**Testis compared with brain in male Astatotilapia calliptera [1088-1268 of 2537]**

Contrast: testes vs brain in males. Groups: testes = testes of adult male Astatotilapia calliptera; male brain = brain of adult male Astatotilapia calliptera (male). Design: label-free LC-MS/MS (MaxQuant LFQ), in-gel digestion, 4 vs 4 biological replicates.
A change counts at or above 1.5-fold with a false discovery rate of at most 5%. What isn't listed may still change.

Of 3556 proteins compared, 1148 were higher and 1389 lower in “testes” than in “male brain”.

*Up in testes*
CCR4-NOT transcription comple (CNOT9) [ENSACLP00000003163.1]: 3.9-fold, 4/4 agree; SEC24 homolog A, COPII coat c (sec24a) [ENSACLP00000021639.1]: 3.9-fold, 4/4 agree; prolyl 4-hydroxylase subunit beta (p4hb) [ENSACLP00000014978.1]: 3.9-fold, 4/4 agree; nodal modulator 1-like (nomo) [ENSACLP00000025634.1]: 3.9-fold, 4/4 agree; eukaryotic translation initi (eif4eb) [ENSACLP00000032805.1]: 3.9-fold, 4/4 agree; cell cycle associated prote (caprin1b) [ENSACLP00000010894.1]: 3.9-fold, 4/4 agree; importin 5 (kpnb3) [ENSACLP00000003170.1]: 3.9-fold, 4/4 agree; ribosomal protein L18 (rpl18) [ENSACLP00000030919.1]: 3.9-fold, 4/4 agree; ubiquitin-like modifier activating (uba2) [ENSACLP00000030559.1]: 3.8-fold, 4/4 agree; vesicle-fusing ATPase-like (nsfb) [ENSACLP00000036328.1]: 3.8-fold, 4/4 agree; protein CutA homolog (ENSACLP00000011732.1): 3.8-fold, 4/4 agree; glucosamine-6-phosphate isome (gnpda1) [ENSACLP00000009992.1]: 3.8-fold, 4/4 agree; ependymin-like (ENSACLP00000016382.1): 3.8-fold, 4/4 agree; adenosylhomocysteinase (ahcy) [ENSACLP00000010859.1]: 3.8-fold, 4/4 agree; importin 9 (ipo9) [ENSACLP00000029283.1]: 3.8-fold, 4/4 agree; transmembrane BAX inhibitor motif (tegt) [ENSACLP00000023820.1]: 3.8-fold, 4/4 agree; ilvB acetolactate synthase lik (ilvbl) [ENSACLP00000000634.1]: 3.8-fold, 4/4 agree.
collagen, type I, alpha 2 (col1a2) [ENSACLP00000035735.1]: 3.8-fold, 4/4 agree; CD97 antigen-like (ENSACLP00000036204.1): 3.7-fold, 4/4 agree; proteasome subunit alpha type (psma6l) [ENSACLP00000017238.1]: 3.7-fold, 4/4 agree; STT3 oligosaccharyltransferase (stt3a) [ENSACLP00000039747.1]: 3.7-fold, 4/4 agree; uridine monophosphate synthetas (umps) [ENSACLP00000012513.1]: 3.7-fold, 4/4 agree; sorting nexin-4-like (snx4) [ENSACLP00000025881.1]: 3.7-fold, 4/4 agree; septin-8-A-like (sept8b) [ENSACLP00000010166.1]: 3.7-fold, 4/4 agree; annexin A6 (anxa6) [ENSACLP00000004118.1]: 3.7-fold, 4/4 agree; FKBP prolyl isomerase 2 (fkbp2) [ENSACLP00000039734.1]: 3.6-fold, 4/4 agree; ribosomal protein L28 (rpl28) [ENSACLP00000041477.1]: 3.6-fold, 4/4 agree; protein disulfide isomerase fa (pdia6) [ENSACLP00000032771.1]: 3.6-fold, 4/4 agree; transmembrane p24 trafficking p (tmed10) [ENSACLP00000019532.1]: 3.6-fold, 4/4 agree; ribosomal protein L13 (rpl13) [ENSACLP00000002403.1]: 3.6-fold, 4/4 agree; transgelin-like (tagln2) [ENSACLP00000016910.1]: 3.5-fold, 4/4 agree; geranylgeranyl diphosphate synt (ggps1) [ENSACLP00000034723.1]: 3.5-fold, 4/4 agree; DEAH-box helicase 15 (dhx15) [ENSACLP00000028608.1]: 3.5-fold, 4/4 agree; acid phosphatase 2, lysosomal (acp2) [ENSACLP00000040112.1]: 3.5-fold, 4/4 agree.
SAP domain containing ribonucle (sarnp) [ENSACLP00000024211.1]: 3.5-fold, 4/4 agree; ribosomal protein L34 (rpl34) [ENSACLP00000034596.1]: 3.5-fold, 4/4 agree; RNA 2,3-cyclic phosphate and (rtcb) [ENSACLP00000012280.1]: 3.5-fold, 4/4 agree; proliferation-associated 2G4 (pa2g4b) [ENSACLP00000009020.1]: 3.5-fold, 4/4 agree; sorting nexin 7 (snx7) [ENSACLP00000004659.1]: 3.5-fold, 4/4 agree; 3-hydroxyisobutyrate dehydr (hibadha) [ENSACLP00000002030.1]: 3.5-fold, 4/4 agree; hypoxia up-regulated 1 (hyou1) [ENSACLP00000006452.1]: 3.5-fold, 4/4 agree; ras-related protein Rab-11B-li (rab11ba) [ENSACLP00000007973.1]: 3.5-fold, 4/4 agree; thiosulfate:glutathione sulfurtransferase-like (ENSACLP00000022824.1): 3.5-fold, 4/4 agree; thiamin pyrophosphokinase 1 (tpk1) [ENSACLP00000031689.1]: 3.5-fold, 4/4 agree; osteoclast stimulating factor (ostf1) [ENSACLP00000019748.1]: 3.5-fold, 4/4 agree; aldehyde dehydrogenase family (aldh3b1) [ENSACLP00000006722.1]: 3.4-fold, 4/4 agree.

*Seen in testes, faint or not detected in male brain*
FKBP prolyl isomerase 10 (fkbp10a) [ENSACLP00000003248.1]: 4/4 replicates; ENSACLP00000002682.1: 4/4 replicates; sialic acid acetylesterase (siae) [ENSACLP00000000397.1]: 4/4 replicates; dehydrogenase/reductase SDR fa (dhrs7) [ENSACLP00000030068.1]: 4/4 replicates; regulator of microtubule dynamic (rmdn2) [ENSACLP00000028019.1]: 4/4 replicates; peptide methionin (si:ch1073-358c10.1) [ENSACLP00000022582.1]: 4/4 replicates; wu:fj29h11 [ENSACLP00000034885.1]: 4/4 replicates; RIB43A domain with coiled-coil (ribc2) [ENSACLP00000013243.1]: 4/4 replicates; hyaluronidase-1-like (hyal1) [ENSACLP00000021102.1]: 4/4 replicates; ras-related protein Rab-11A- (rab11al) [ENSACLP00000015075.1]: 4/4 replicates.
chromosome 12 C5orf51 homol (C5orf51) [ENSACLP00000021597.1]: 4/4 replicates; N-myc and STAT interactor (ENSACLP00000008779.1): 4/4 replicates; ribonuclease H2 subunit B (rnaseh2b) [ENSACLP00000000651.1]: 4/4 replicates; phospholipase C zeta 1 (PLCZ1) [ENSACLP00000008295.1]: 4/4 replicates; MIF4G domain containing (mif4gda) [ENSACLP00000041568.1]: 4/4 replicates; armadillo repeat containing 3 (armc3) [ENSACLP00000032301.1]: 4/4 replicates; CASC3 exon junction complex subu (casc3) [ENSACLP00000023796.1]: 4/4 replicates; caveolae-associated protein (cavin2b) [ENSACLP00000007829.1]: 4/4 replicates; DnaJ heat shock protein fam (dnajb11) [ENSACLP00000035266.1]: 4/4 replicates; phosphatidylinositol transf (pitpnaa) [ENSACLP00000022497.1]: 4/4 replicates.
ATP-binding cassette sub-fami (abcb6a) [ENSACLP00000041402.1]: 4/4 replicates; leucine rich repeat containin (lrrc45) [ENSACLP00000001100.1]: 4/4 replicates; tropomyosin beta chain (ENSACLP00000027196.1): 4/4 replicates; ubiquitin-associated protein (ubap2b) [ENSACLP00000034172.1]: 4/4 replicates; MAD2 mitotic arrest deficient-lik (mad2l1) [ENSACLP00000008368.1]: 4/4 replicates; nucleoporin 37 (nup37) [ENSACLP00000024617.1]: 4/4 replicates; RNA binding motif protein 44 (ENSACLP00000031986.1): 4/4 replicates; FAM3 metabolism regulating si (fam3c) [ENSACLP00000033263.1]: 4/4 replicates; RB1 inducible coiled-coil 1 (rb1cc1) [ENSACLP00000026827.1]: 4/4 replicates; secretory carrier-associated (scamp2) [ENSACLP00000035309.1]: 4/4 replicates.
zinc finger protein-like 1 (zfpl1) [ENSACLP00000014292.1]: 4/4 replicates; cingulin (cgna) [ENSACLP00000027486.1]: 4/4 replicates; ADP ribosylation factor guani (arfgef1) [ENSACLP00000038138.1]: 4/4 replicates; ring finger protein 214 (ENSACLP00000036423.1): 4/4 replicates; cyclin-dependent kinase 1 (cdk1) [ENSACLP00000007272.1]: 4/4 replicates; SPC25 component of NDC80 kinet (spc25) [ENSACLP00000017200.1]: 4/4 replicates; ENSACLP00000041559.1: 4/4 replicates; ADP ribosylation factor GTPa (arfgap3) [ENSACLP00000032179.1]: 4/4 replicates; putative E3 ubiquitin-protein l (ubr7) [ENSACLP00000026033.1]: 4/4 replicates; nucleoporin 35 (nup35) [ENSACLP00000020539.1]: 4/4 replicates.
peptidyl-prolyl cis-trans is (fkbp10b) [ENSACLP00000013419.1]: 4/4 replicates; adenosine kinase a (adka) [ENSACLP00000009108.1]: 4/4 replicates; reticulocalbin 3 (rcn3) [ENSACLP00000003760.1]: 4/4 replicates; core histone macro-H2A.2 (macroh2a2) [ENSACLP00000009121.1]: 4/4 replicates; vasodilator stimulated phospho (vaspb) [ENSACLP00000002591.1]: 4/4 replicates.

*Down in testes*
spectrin beta chain, non-ery (sptbn2) [ENSACLP00000023464.1]: 4.5-fold, 4/4 agree; eukaryotic translation initi (EIF5AL1) [ENSACLP00000006578.1]: 4.5-fold, 4/4 agree; NSF attachment protein gamma (napgb) [ENSACLP00000011193.1]: 4.5-fold, 4/4 agree; ENSACLP00000036645.1: 4.5-fold, 2/2 agree; nipsnap homolog 2 (nipsnap2) [ENSACLP00000030140.1]: 4.4-fold, 4/4 agree; CAP-Gly domain containing lin (clip2) [ENSACLP00000035574.1]: 4.4-fold, 2/2 agree; branched chain keto acid dehyd (bckdk) [ENSACLP00000032043.1]: 4.4-fold, 4/4 agree; ankyrin repeat domain 13D (ankrd13d) [ENSACLP00000021084.1]: 4.4-fold, 4/4 agree; visinin-like protein 1 (hpcal4) [ENSACLP00000018566.1]: 4.4-fold, 3/3 agree; mammalian ependymin-related pro (epdr1) [ENSACLP00000036177.1]: 4.3-fold, 4/4 agree; mitogen-activated protein kina (map2k4a) [ENSACLP00000030108.1]: 4.3-fold, 3/3 agree; integrin subunit beta 5 (itgb5) [ENSACLP00000031931.1]: 4.3-fold, 3/3 agree; protein kinase C alpha (prkcaa) [ENSACLP00000003504.1]: 4.3-fold, 4/4 agree; diacylglycerol kinase (si:dkey-172j4.3) [ENSACLP00000032821.1]: 4.3-fold, 4/4 agree; glia maturation factor, beta (gmfb) [ENSACLP00000040249.1]: 4.3-fold, 4/4 agree.
heterogeneous nuclear ribonuc (hnrnpd) [ENSACLP00000037215.1]: 4.3-fold, 4/4 agree; amyloid beta precursor like pro (aplp2) [ENSACLP00000032281.1]: 4.3-fold, 4/4 agree; betaine-homocysteine methyltransferase (ENSACLP00000018351.1): 4.2-fold, 4/4 agree; git1 [ENSACLP00000013899.1]: 4.2-fold, 2/2 agree; amyloid beta precursor protein (APP) [ENSACLP00000041327.1]: 4.2-fold, 2/2 agree; cell adhesion molecule L1 like (chl1b) [ENSACLP00000034568.1]: 4.2-fold, 4/4 agree; cytochrome b-c1 complex subu (uqcrc2b) [ENSACLP00000021415.1]: 4.1-fold, 4/4 agree; nectin-2-like (si:ch73-22o12.1) [ENSACLP00000038228.1]: 4.1-fold, 4/4 agree; sodium/potassium-transporti (atp1b1b) [ENSACLP00000010968.1]: 4.1-fold, 4/4 agree; ENSACLP00000035896.1: 4.1-fold, 3/3 agree; phosphatidate cytidylyltransfera (cds2) [ENSACLP00000004089.1]: 4-fold, 2/2 agree; LanC like 2 (lancl2) [ENSACLP00000010540.1]: 4-fold, 4/4 agree; TLE family member 1, transcriptional corepressor (ENSACLP00000026178.1): 4-fold, 3/3 agree; fascin actin-bundling protein (fscn1a) [ENSACLP00000015734.1]: 3.9-fold, 4/4 agree; dual specificity mitogen-act (map2k2a) [ENSACLP00000034239.1]: 3.9-fold, 3/3 agree.
dynamin-2-like (dnm2b) [ENSACLP00000035731.1]: 3.9-fold, 3/3 agree; WASP family member 1 (wasf1) [ENSACLP00000024980.1]: 3.9-fold, 3/3 agree; enolase 1 (eno1a) [ENSACLP00000038944.1]: 3.9-fold, 4/4 agree; huntingtin (htt) [ENSACLP00000021832.1]: 3.9-fold, 4/4 agree; coronin, actin binding protei (coro1cb) [ENSACLP00000023989.1]: 3.9-fold, 4/4 agree; LanC like 1 (lancl1) [ENSACLP00000014258.1]: 3.8-fold, 4/4 agree; ENSACLP00000006259.1: 3.8-fold, 2/2 agree; toll interacting protein (tollip) [ENSACLP00000000019.1]: 3.8-fold, 4/4 agree; GIPC PDZ domain containing fam (gipc1) [ENSACLP00000033361.1]: 3.8-fold, 4/4 agree; cell cycle control protein (tmem30ab) [ENSACLP00000017099.1]: 3.8-fold, 4/4 agree; phosphoglycerate kinase 1 (pgk1) [ENSACLP00000023583.1]: 3.8-fold, 4/4 agree; dehydrogenase/reductase SDR family member 11-lik (ENSACLP00000005770.1): 3.8-fold, 4/4 agree; serpin family I member 1 (serpini1) [ENSACLP00000005720.1]: 3.8-fold, 4/4 agree; ribosomal protein S6 kinase (rps6ka3b) [ENSACLP00000022505.1]: 3.8-fold, 3/3 agree; KRAS proto-oncogene, GTPase (kras) [ENSACLP00000041097.1]: 3.8-fold, 4/4 agree.

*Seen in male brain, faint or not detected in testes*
leucine rich repeat LGI family (lgi3) [ENSACLP00000023733.1]: 4/4 replicates; chondroitin sulfate proteogl (cspg5a) [ENSACLP00000007418.1]: 4/4 replicates; synaptogyrin 1 (SYNGR1) [ENSACLP00000011704.1]: 4/4 replicates; Rap guanine nucleotide exchange (rapgef2) [ENSACLP00000017950.1]: 4/4 replicates; ENSACLP00000003820.1: 4/4 replicates; leucine rich repeat containing (lrrc4ba) [ENSACLP00000035002.1]: 4/4 replicates; carbonic anhydrase 14 (ca14) [ENSACLP00000029647.1]: 4/4 replicates; myelin basic protein-like (mbpa) [ENSACLP00000002477.1]: 4/4 replicates; glutamate ionotropic receptor (gria1a) [ENSACLP00000001118.1]: 4/4 replicates; kinesin light chain 2 (ENSACLP00000021573.1): 4/4 replicates; leucine-rich repeat and immun (lingo1a) [ENSACLP00000037255.1]: 4/4 replicates; RAB23, member RAS oncogene fam (rab23) [ENSACLP00000004226.1]: 4/4 replicates; V-type proton ATPase 116 kD (atp6v0a2a) [ENSACLP00000026454.1]: 4/4 replicates; ras-related protein Rab-37-like (ENSACLP00000011719.1): 4/4 replicates; opioid-binding protein/cell adhesi (ntm) [ENSACLP00000002882.1]: 4/4 replicates; solute carrier family 35 member G2-like (ENSACLP00000008420.1): 4/4 replicates; abl interactor 2 (ABI2) [ENSACLP00000022231.1]: 4/4 replicates; receptor-type tyrosine-prote (ptprz1b) [ENSACLP00000005263.1]: 4/4 replicates.
leucine rich repeat containing (lrrc57) [ENSACLP00000023296.1]: 4/4 replicates; protein shisa-7-like (shisa7a) [ENSACLP00000032087.1]: 4/4 replicates; prominin-1-A-like (prom1a) [ENSACLP00000018965.1]: 4/4 replicates; sideroflexin-5-like (sfxn5b) [ENSACLP00000004672.1]: 4/4 replicates; neuronal calcium sensor 1 (ENSACLP00000020802.1): 4/4 replicates; serine/threonine-protein phos (ppp2ca) [ENSACLP00000010545.1]: 4/4 replicates; mitofusin 2 (mfn2) [ENSACLP00000006654.1]: 4/4 replicates; small integral membrane prote (SMIM18) [ENSACLP00000017507.1]: 4/4 replicates; rho GTPase-activati (si:ch211-114m9.1) [ENSACLP00000035085.1]: 4/4 replicates; ELAV like neuron-specific RNA (elavl3) [ENSACLP00000026863.1]: 4/4 replicates; adhesion G protein-coupled r (adgrl3.1) [ENSACLP00000017447.1]: 4/4 replicates; solute carrier family 6 memb (slc6a9) [ENSACLP00000031466.1]: 4/4 replicates; cytoglobin (cygb2) [ENSACLP00000005841.1]: 4/4 replicates; integral membrane protein 2A (ITM2A) [ENSACLP00000035268.1]: 4/4 replicates; 5-nucleotidase, cytosolic IIb (nt5c2b) [ENSACLP00000027349.1]: 4/4 replicates; pyruvate dehydrogenase kinase (pdk3a) [ENSACLP00000034028.1]: 4/4 replicates; ENSACLP00000014954.1: 4/4 replicates; ENSACLP00000015296.1: 4/4 replicates.
ENSACLP00000001080.1: 4/4 replicates; proprotein convertase subtilis (pcsk2) [ENSACLP00000021911.1]: 4/4 replicates; serine/arginine-rich splicin (srsf5b) [ENSACLP00000039182.1]: 4/4 replicates; plasma membrane calcium-transporting ATPase 1-lik (ENSACLP00000020267.1): 4/4 replicates; IQ motif and Sec7 domain Arf (iqsec1b) [ENSACLP00000038246.1]: 4/4 replicates; plexin A1a (plxna1a) [ENSACLP00000018003.1]: 4/4 replicates; nuclear receptor binding prote (nrbp2b) [ENSACLP00000006439.1]: 4/4 replicates; small G protein signaling modu (sgsm1b) [ENSACLP00000022908.1]: 4/4 replicates; solute carrier family 6 member (slc6a5) [ENSACLP00000002770.1]: 4/4 replicates.